**Pro-interleukin-16 (Il16) in Mus musculus**

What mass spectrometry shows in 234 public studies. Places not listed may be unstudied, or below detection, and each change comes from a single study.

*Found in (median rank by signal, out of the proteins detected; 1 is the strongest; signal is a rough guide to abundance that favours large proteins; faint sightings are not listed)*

* B cells [rank 170 of 6000 (3 studies, 120 to 640)]
* spleen B cells [rank 180 of 5900 (2 studies, 170 to 200)]
* spleen T cells [rank 140 of 3300 (1 study)]
* liver sinusoidal endothelial cells [rank 200 of 6500 (1 study)]
* splenic CD4+ T cells [rank 110 of 1700 (1 study)]
* naive CD8+ T cells [rank 210 of 4700 (2 studies, 170 to 240)]
* naive CD4+ T cells [rank 190 of 3500 (4 studies, 74 to 270)]
* bone marrow pro/pre-B cells [rank 230 of 4200 (1 study)]
* CD4+ T cells [rank 270 of 6100 (9 studies, middle half 170 to 730)]
* T cells [rank 290 of 5100 (4 studies, 130 to 1200)]
* activated B cells [rank 410 of 7800 (2 studies, 300 to 530)]
* bone marrow neutrophils [rank 300 of 3700 (4 studies, 210 to 460)]
* lung neutrophils [rank 320 of 4000 (2 studies, 240 to 400)]
* induced regulatory T cells [rank 320 of 3800 (1 study)]
* γδT17 cells [rank 470 of 6100 (1 study)]
* peritoneal exudate cells [rank 430 of 4700 (1 study)]
* dendritic cells [rank 150 of 560 (1 study)]
* thymus [rank 560 of 7800 (3 studies, 170 to 680)]
* activated CD4+ T cells [rank 450 of 4600 (2 studies, 410 to 500)]
* marginal zone B cells [rank 490 of 4900 (1 study)]
* splenic red pulp macrophages [rank 560 of 6400 (1 study)]
* splenic marginal zone B cells [rank 490 of 4900 (1 study)]
* liver endothelial cells [rank 470 of 4100 (1 study)]
* lineage-negative bone marrow cells [rank 460 of 4000 (1 study)]
* lymph node T cells [rank 630 of 7000 (1 study)]
* femur [rank 630 of 6200 (1 study)]
* Th2 cells [rank 680 of 7200 (2 studies, 570 to 780)]
* forearm bone [rank 650 of 6400 (1 study)]
* pelvis [rank 640 of 6100 (1 study)]
* spleen [rank 670 of 6100 (13 studies, middle half 480 to 740)]
* myeloid-derived suppressor cells [rank 160 of 340 (1 study)]
* bone marrow inflammatory monocytes [rank 720 of 6700 (1 study)]
* blood basophils [rank 530 of 3700 (1 study)]
* CD8+ T cells [rank 710 of 6500 (15 studies, middle half 470 to 940)]
* blood myeloid cells [rank 720 of 6000 (1 study)]
* monocytic MDSCs [rank 410 of 1900 (1 study)]
* natural killer cells [rank 700 of 4600 (2 studies, 260 to 1100)]
* cytotoxic T cells [rank 860 of 6600 (5 studies, 790 to 970)]
* blood progenitor cells [rank 970 of 8300 (1 study)]
* hematopoietic stem cells [rank 420 of 1500 (3 studies, 410 to 840)]
* Th17 cells [rank 800 of 4600 (2 studies, 670 to 940)]
* AML cells [rank 910 of 5600 (1 study)]
* dorsal root ganglion macrophages [rank 530 of 1900 (1 study)]
* activated splenocytes [rank 880 of 5000 (1 study)]
* calvaria [rank 840 of 4600 (1 study)]
* Hoxb8-derived neutrophils [rank 790 of 3900 (1 study)]
* microglia [rank 1000 of 6000 (9 studies, middle half 690 to 1400)]
* spinal cord macrophages [rank 1200 of 8400 (1 study)]
* synovial fluid [rank 600 of 2000 (1 study)]
* alveolar macrophages [rank 920 of 4000 (1 study)]
* bone marrow monocytes [rank 940 of 4100 (1 study)]
* T-cell blasts [rank 960 of 4100 (1 study)]
* peritoneal mast cells [rank 1000 of 4700 (1 study)]
* pre-B cells [rank 870 of 3000 (2 studies, 660 to 1100)]
* preMegE bone marrow progenitors [rank 1100 of 4200 (1 study)]
* peritoneal macrophages [rank 1500 of 6800 (1 study)]
* bone marrow [rank 1200 of 4400 (4 studies, 750 to 1800)]
* immortalized bone marrow-derived macrophages [rank 1100 of 3500 (3 studies, 870 to 2900)]
* fetal liver HSPCs [rank 1200 of 3800 (1 study)]
* kidney abscess (Mus musculus with Staphylococcus aureus) [rank 900 of 2100 (1 study)]
* mast cells [rank 1800 of 6600 (1 study)]
* bone marrow-derived macrophages [rank 1800 of 6100 (9 studies, middle half 1500 to 3100)]
* spinal cord stem cell cultures [rank 1700 of 4900 (1 study)]
* activated T cells [rank 1200 of 2300 (1 study)]
* muscle [rank 1500 of 3500 (1 study)]
* immortalized macrophages [rank 1100 of 1900 (1 study)]
* preosteoclasts [rank 1900 of 5600 (1 study)]
* lung tumor [rank 2000 of 5500 (1 study)]
* cultured microglia [rank 2300 of 7000 (1 study)]
* Hoxb8-derived macrophages [rank 2000 of 5100 (2 studies, 1600 to 2500)]
* RAW264.7 cells [rank 1900 of 4000 (2 studies, 1700 to 2100)]
* sublingual gland [rank 1900 of 3900 (1 study)]
* heart [rank 2200 of 4900 (5 studies, 1500 to 4800)]
* subcutaneous adipose tissue [rank 2500 of 6200 (2 studies, 1900 to 3100)]
* cortical GFP-negative cells [rank 2000 of 3900 (2 studies, 1600 to 2500)]
* hematopoietic progenitor cells [rank 2700 of 6600 (1 study)]
* subcutaneous white adipose tissue [rank 2600 of 6100 (3 studies, 2400 to 3500)]
* saliva [rank 1800 of 2700 (1 study)]
* cerebellum [rank 2800 of 6500 (4 studies, 2500 to 3800)]
* preCFU-E bone marrow progenitors [rank 2300 of 4400 (1 study)]
* bone marrow-derived dendritic cells [rank 2000 of 3200 (1 study)]
* intestinal crypts [rank 2300 of 4100 (1 study)]
* brain [rank 3200 of 8300 (5 studies, 2500 to 5800)]
* lung [rank 2800 of 6000 (16 studies, middle half 1800 to 3500)]
* visceral adipose tissue [rank 2900 of 6300 (2 studies, 2500 to 3300)]
* macrophages [rank 2700 of 5500 (2 studies, 2100 to 3300)]
* liver-recruited macrophages [rank 2500 of 4600 (1 study)]
* ileum [rank 3000 of 6100 (1 study)]
* MutuDC cells [rank 3100 of 6400 (1 study)]
* diaphragm [rank 3100 of 6100 (1 study)]
* hippocampus [rank 3000 of 5800 (4 studies, 1400 to 5500)]
* adipose tissue [rank 3200 of 6500 (1 study)]
* leukemia stem cells [rank 3100 of 6100 (2 studies, 1000 to 5200)]
* Ba/F3 cells [rank 3000 of 5700 (1 study)]
* heart left ventricle [rank 2900 of 5100 (2 studies, 2700 to 3000)]
* cortex [rank 3300 of 6700 (1 study)]
* liver [rank 3400 of 6600 (23 studies, middle half 2700 to 4100)]
* brown adipose tissue [rank 3400 of 6000 (3 studies, 2600 to 4400)]
* sciatic nerve [rank 3600 of 6700 (4 studies, 3000 to 4300)]
* colon [rank 4200 of 8800 (3 studies, 4100 to 6500)]
* Hoxb8 progenitor cells [rank 3100 of 4800 (1 study)]
* kidney [rank 3300 of 5100 (5 studies, 2100 to 4400)]
* intestine [rank 3600 of 6000 (4 studies, 1000 to 4700)]
* thoracic aorta [rank 4100 of 7900 (1 study)]
* forebrain [rank 4000 of 7600 (1 study)]
* gonadal adipose tissue [rank 3700 of 6400 (1 study)]
* gonadal white adipocytes [rank 4100 of 7600 (1 study)]
* neuroblastoma tumor [rank 4400 of 8200 (2 studies, 3300 to 5500)]
* mammary xenograft tumor (Homo sapiens with Mus musculus) [rank 4600 of 8100 (1 study)]
* epididymal white adipose tissue [rank 4100 of 6200 (3 studies, 2800 to 4600)]
* spermatogonia [rank 4600 of 7300 (1 study)]
* IMG microglial cells [rank 5500 of 8100 (1 study)]

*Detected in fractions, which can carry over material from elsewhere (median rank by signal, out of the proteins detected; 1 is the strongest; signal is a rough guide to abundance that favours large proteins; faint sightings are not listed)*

* T-cell blasts, T-cell immunological synaptosomes [rank 280 of 3300 (1 study)]
* bone marrow neutrophils, neutrophil extracellular traps [rank 410 of 4600 (1 study)]
* bone marrow, cytoplasm [rank 690 of 7300 (1 study)]
* bone marrow neutrophils, neutrophil extracellular traps (Mus musculus with SFTS virus) [rank 540 of 4200 (1 study)]
* spleen, integral membranes [rank 550 of 2200 (1 study)]
* induced regulatory T cells, cell surface [rank 580 of 2400 (1 study)]
* bone marrow-derived macrophages, phagosomes [rank 570 of 2100 (1 study)]
* T-cell blasts, exosomes [rank 860 of 3100 (1 study)]
* bone marrow, membranes [rank 1500 of 8500 (1 study)]

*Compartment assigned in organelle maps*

* cytoplasm [liver]

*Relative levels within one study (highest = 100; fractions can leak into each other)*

* thymus 100, spleen 28, kidney 1, lung 1
* microglia 100, cultured microglia 67, BV-2 cells 1
* spleen 100, bone marrow 69, subcutaneous white adipose tissue 29, liver 26, down to stomach 8

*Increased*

* primary B cells from mouse lymph nodes, activated in culture | rapamycin vs no rapamycin, both with anti-IgM + anti-CD40 + IL-4 | 1.7× (n=3)
* primary B cells from mouse lymph nodes | MYCi361 vs untreated, both activated | 1.9× (n=3)
* splenic CD23+ B cells from mice, purified and stimulated in vitro | TLR9 ligand added vs none, in Rock1 knockout B cells stimulated with anti-IgM and anti-CD40 | 1.5× (n=4)
* mouse Ba/F3 cells expressing FLT3-ITD with the insertion in the juxtamembrane domain | quizartinib (24 h) vs untreated | 1.6× (n=4)
* subcellular fractions of mouse Ba/F3 cells expressing FLT3-ITD in the juxtamembrane domain | midostaurin (100 nM, 24 h) vs untreated | 2× (n=3)
* bronchoalveolar lavage fluid of mice | LPS (48 h) vs unchallenged, wild type mice | 5.1×
* bronchoalveolar lavage fluid of mice | LPS (48 h) vs unchallenged, mannose receptor knockout mice | 5.4×
* interscapular brown adipose tissue of mice | high-fat diet vs normal chow diet | 1.4× (n=4)
* distal colon of mice | treated vs untreated | 2.1× (n=8)
* neutrophils differentiated from mouse Hoxb8 cells for 4 days vs mouse Hoxb8 cell-derived progenitors, before differentiation | day 4 neutrophils vs day 0 progenitors, control cells | 8.3× (n=3)
* immortalized adult-derived mouse microglial (IMG) cells | Kdm5b knockout pool vs wild type | 2× (n=3)
* immortalized adult-derived mouse microglial (IMG) cells | Kdm5b knockout pool vs wild type, both with 50 mM ethanol for 24 h | 2× (n=3)
* immortalized adult-derived mouse microglial (IMG) cells | Kdm5b knockout pool vs wild type, both with LPS for 24 h | 1.6× (n=3)
* kidney of mice with hepatocyte-specific Uox deletion and control mice | liver-specific Uox knockout vs control | 2.2× (n=6)
* Lin-negative leukemia stem cells sorted from spleens of leukemic mice | Slc6a6 (TauT) knockout vs wild type | 2.1× (n=5)
* liver of mice | CDAHFD vs regular chow | 1.5× (n=6)
* liver of mice | advanced NASH (fibrotic) vs normal | 2.3× (n=8)
* purified monocytic myeloid-derived suppressor cells differentiated ex vivo from bone marrow of C57BL/6 mice vs ex vivo differentiated bone marrow-derived myeloid cells of C57BL/6 mice cultured in B16F0-MCSF conditioned medium | monocytic MDSC vs TAM | 1.9× (n=3)
* pancreas of mice | cerulein-induced acute pancreatitis vs sham | 3.1× (n=6)
* back skin of adult mice | imiquimod with vehicle gel vs vehicle gel only | 2.7× (n=6)
* spleen of C57BL/6J mice | 4 weeks vs 1 week of age | 3.2× (n=10)

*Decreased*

* primary B cells from mouse lymph nodes, activated in culture | LPS + IL-4 stimulation vs naive | 2.9× (n=3)
* primary B cells from mouse lymph nodes | activated vs naive | 2.9× (n=3)
* CD19+ B cells sorted from lymph nodes of adult C57BL/6 mice | LPS and IL-4 (24 h) vs naive | 2.4× (n=3)
* B cells purified from lymph nodes of adult C57BL/6 mice | anti-CD40 + IL-4 (40 h) vs naive | 4.9× (n=3)
* B cells purified from lymph nodes of adult C57BL/6 mice | anti-IgM (40 h) vs naive | 4.9× (n=3)
* B cells purified from lymph nodes of adult C57BL/6 mice | anti-IgM + anti-CD40 (40 h) vs naive | 5.9× (n=3)
* B cells purified from lymph nodes of adult C57BL/6 mice | anti-IgM + anti-CD40 + IL-4 (40 h) vs naive | 11× (n=3)
* B cells purified from lymph nodes of adult C57BL/6 mice | anti-IgM + IL-4 (40 h) vs naive | 9.8× (n=3)
* sorted CD45-intermediate B220-intermediate IgM-negative pro- and pre-B cell precursors from bone marrow of mice | leukemia with homozygous mutant IL7R vs control pro/pre-B cells | 1.5× (n=3)
* primary CD4+ T cells from mice transduced with an empty vector | CD3/CD28 activation for 24 h vs non-stimulated, empty vector | 2.3× (n=4)
* primary CD4+ T cells from mice transduced with an empty vector | CD3/CD28 activation for 48 h vs non-stimulated, empty vector | 4.5× (n=4)
* CD8+ T cells from wild-type mice | CD3/CD28 stimulation for 48 h vs not stimulated, Foxk1 knockout | 5.3× (n=4)
* immortalized mouse macrophages (wild type) | LPS (6 h) vs untreated | 5.4× (n=3)
* immortalized mouse macrophages (wild type) | LPS (24 h) vs untreated | 9.9× (n=3)
* immortalized mouse macrophages with CRISPR MARCKS knockout | LPS (24 h) vs untreated, in MARCKS knockout cells | 9× (n=3)
* liver of C57BL/6J mice | 4 weeks vs 1 week of age | 2.1× (n=10)
* CD11b-positive microglia isolated from cerebrum of mice | APP NL-G-F knock-in vs wild type, 12 months old | 2.4× (n=3)
* naive CD4+ T cells purified from spleens of mice | 24 h activation with anti-CD3/CD28 vs resting, young mice | 2.4× (n=3)
* primary hepatocytes isolated from liver of adult male C57BL/6NTac mice and 2D-cultured vs liver of adult male C57BL/6NTac mice | 24 h 2D culture of primary hepatocytes vs whole liver | 6.1× (n=8)
* back skin of adult mice | zileuton vs vehicle gel, both with imiquimod | 1.6× (n=6)
* back skin of adult mice | cligosiban vs vehicle gel, both with imiquimod | 1.5× (n=6)
* flow-sorted splenic CD4+ T cells from Plasmodium chabaudi-infected mice at day 6 of infection | activated (CD11a-positive) vs control (CD11a-negative) CD4+ T cells, in wild-type mice | 1.6× (n=3)
* flow-sorted splenic CD4+ T cells from Plasmodium chabaudi-infected mice at day 6 of infection | activated (CD11a-positive) vs control (CD11a-negative) CD4+ T cells, in P2rx7 knockout mice | 2.4× (n=3)
* subcutaneous white adipose tissue of male C57BL/6J mice | cold (5 °C) vs thermoneutral (30 °C), 3 weeks | 2× (n=5)

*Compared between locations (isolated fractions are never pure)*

* Mus musculus | GFP-positive interneurons vs GFP-negative cells, both from sham mice | quantified only in Sham GFP- (n=6)
* Mus musculus | cTECs vs mTECs | 1.7× higher (n=3)
* Mus musculus | kidney vs brain | 1.4× higher (n=2)
* Mus musculus | abscess vs cortex, 4 days post infection | quantified only in Abscess 4 dpi (n=3)
* Mus musculus | liver vs brain | 1.5× higher (n=2)
* Mus musculus nuclear extract | lung vs liver, ZT7 | 3.7× higher (n=3)
* Mus musculus nuclear extract | lung vs liver, ZT10 | 2.5× higher (n=3)
* Mus musculus | sorted mast cells vs total peritoneal exudate cells | 1.8× lower (n=6)
* Mus musculus | preCFU-E vs preMegE, both wild type | 3.8× lower (n=3)
* Mus musculus T-cell blasts | TIS vs parental cell lysate | 8.1× higher (n=3)
* Mus musculus T-cell blasts | exosomes vs parental cell lysate | 2.2× higher (n=3)
* Mus musculus T-cell blasts | TIS vs parental cell lysate | 5.5× higher (n=3)
* Mus musculus | thymus vs spleen | 3.2× higher (n=3)

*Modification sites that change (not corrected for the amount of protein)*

* S557 phosphorylation (O54824): mouse NIH3T3 cell clones stably expressing human Erk1 | day 3 vs day 1 after plating, Erk1 R84H | 2.3× higher (n=3)
* S583 phosphorylation (O54824): mouse NIH3T3 cell clones stably expressing human Erk1 | day 3 vs day 1 after plating, Erk1 R84S | 3.1× higher (n=3)
* S583 phosphorylation (O54824): mouse NIH3T3 cell clones stably expressing human Erk1 | BVD-523 vs no inhibitor, Erk1 R84S, day 3 | 2.6× lower (n=3)
* S680 and/or S686 phosphorylation (O54824): quiescent primary lung fibroblasts from mice, grown to confluence in culture | 32 °C vs 37 °C, both in 350 mOsm/l medium | 1.7× higher (n=2)
* S917 phosphorylation (O54824): mouse NIH3T3 cell clones stably expressing human Erk1 | day 3 vs day 1 after plating, Erk1 R84H | 2.3× higher (n=3)
* S930 phosphorylation (O54824): mouse Ba/F3 pro-B cells expressing JAK2 V617F | Ybx1 shRNA knockdown vs non-targeting shRNA | 1.6× lower (n=4)